Pseudomonas aeruginosa ProQ/FinO domain-containing protein (PA2582)

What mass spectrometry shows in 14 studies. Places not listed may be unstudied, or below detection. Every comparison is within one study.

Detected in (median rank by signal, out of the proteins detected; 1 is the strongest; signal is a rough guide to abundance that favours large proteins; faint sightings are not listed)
- cultured cells (Pseudomonas aeruginosa with Pseudomonas phage WCHPA-P1)  rank 280 of 3400 (1 study)
- cultured cells  rank 680 of 2800 (9 studies, middle half 640 to 970)
- intracellular in epithelial cells (Pseudomonas aeruginosa with Homo sapiens)  rank 930 of 4200 (1 study)
- cultured cells (Pseudomonas aeruginosa with Pseudomonas phage phiKZ)  rank 1100 of 3000 (2 studies, 700 to 1400)

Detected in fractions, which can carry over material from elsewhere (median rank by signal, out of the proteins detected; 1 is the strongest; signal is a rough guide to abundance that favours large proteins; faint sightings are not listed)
- cultured cells, extracellular vesicles  rank 160 of 1800 (1 study)
- cultured cells, soluble fraction  rank 540 of 2200 (1 study)

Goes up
- Pseudomonas aeruginosa PAO1 cells; 10 µM D3 vs DMSO: 1.9x (n=4)

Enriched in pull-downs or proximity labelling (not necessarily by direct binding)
- probe-labelled, biotin-enriched proteins from Pseudomonas aeruginosa PAO1 cells; heme probe IW39 vs DMSO, cells grown in minimal medium: 2.8x (n=4)
- probe-labelled, biotin-enriched proteins from Pseudomonas aeruginosa PAO1 cells; heme probe IW02 vs DMSO: 2.7x (n=4)
- probe-labelled, biotin-enriched proteins from Pseudomonas aeruginosa PAO1 cells; heme probe IW28 vs DMSO: 2.1x (n=4)